## Equus caballus PRPF40A Pre-mRNA processing factor 40 homolog A [A0A9L0RT89]

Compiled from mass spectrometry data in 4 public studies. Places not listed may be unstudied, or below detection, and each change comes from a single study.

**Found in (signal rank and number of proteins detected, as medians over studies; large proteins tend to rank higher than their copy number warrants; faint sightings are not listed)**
myofibroblasts; no. 1600 of 3200 (1 study)
articular cartilage; no. 1800 of 3000 (1 study)
superficial digital flexor tendon; no. 2600 of 4600 (1 study)
left atrium; no. 3100 of 4500 (1 study)
right atrium; no. 3300 of 4800 (1 study)